# Polar metabolites in raw Bloomsdale spinach (Spinacia oleracea) leaves by negative-mode HILIC LC-MS

Bloomsdale spinach from grocery stores was rinsed, chopped, freeze-dried and ground. Polar metabolites were then profiled by HILIC mass spectrometry in negative ion mode. The edible part is leaf, so photosynthetic metabolism shapes its chemistry.

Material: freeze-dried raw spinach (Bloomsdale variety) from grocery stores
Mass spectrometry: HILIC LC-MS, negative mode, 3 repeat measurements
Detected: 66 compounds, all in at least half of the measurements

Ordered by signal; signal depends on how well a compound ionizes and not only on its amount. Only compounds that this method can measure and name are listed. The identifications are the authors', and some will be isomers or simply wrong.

Malic acid; Threonic acid; Glucose; Succinic acid; Sucrose; Sedoheptulose; Glyceric acid; Citramalic acid; Pentonic acid (tentative); Malonic acid; Erythronic acid (tentative); Glycerophosphoglycerol; 2-Isopropylmalic acid; 3-Hydroxy-3-methylglutaric acid; Arabonic acid or Xylonic acid; Galactonic acid; myo-Inositol.
Allantoic acid; Fumaric acid; SQDG 18:3_16:0; 2,3-Dihydroxy-2-methylbutyric acid; Tartronic acid; Glucoheptose; Allantoin; Ribitol; Lyxonic acid; 2-Hydroxyadipic acid; Melilotoside; Glucuronic acid; 3-Hydroxyadipic acid; 2-Hydroxysebacic acid; 4-Pyridoxic acid; Glycerophosphoinositol (tentative); 3-Hydroxyisobutyric acid.
Methylsuccinic acid; Dehydroascorbic acid; 3-Hydroxysuberic acid; Glucose 6-phosphate; N-Acetylaspartic acid; 2,4-Dihydroxybutyric acid; 3-Deoxy-D-manno-octulosonic acid; Erythritol; Uracil; Dihydroorotic acid; Arabinose; UDP-glucose; Salicylic acid; Orotic acid; Maleic acid; Glucosamine 6-phosphate; Glutaric acid.
3-Methyl-2-oxobutanoic acid; Inositol 1-phosphate; UMP; UDP-galactose; N2-Acetyllysine; Phosphoenolpyruvic acid; 2-Hydroxybehenic acid; Ribulose or Xylulose; Glycolic acid; 3-Methylglutaric acid or 2-Methylglutaric acid; Galactose 1-phosphate; UDP-N-acetylglucosamine or UDP-N-acetylgalactosamine; N-Acetylglucosamine 6-phosphate; S-Sulfocysteine; 3-Methylglutaconic acid.

Malic acid gives by far the strongest signal, followed by threonic acid, a breakdown product of ascorbate. Sedoheptulose is linked to the Calvin cycle, and the sulfolipid SQDG is a component of chloroplast thylakoid membranes, both consistent with green leaf tissue.